Title: Uridine diphosphate glucose pyrophosphatase NUDT14 (nudt14) in Danio rerio [Q1LXZ5]

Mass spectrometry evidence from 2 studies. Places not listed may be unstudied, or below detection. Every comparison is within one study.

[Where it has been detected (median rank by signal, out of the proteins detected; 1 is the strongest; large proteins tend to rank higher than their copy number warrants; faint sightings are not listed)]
• larval trunk | no. 3100 of 5700 (1 study)
• PAC2 cells | no. 3800 of 6400 (1 study)

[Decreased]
• zebrafish PAC2 embryonic cell line cultured cells; day 18 (early stationary phase) vs day 7 (mid-exponential phase): 1.7-fold (n=3)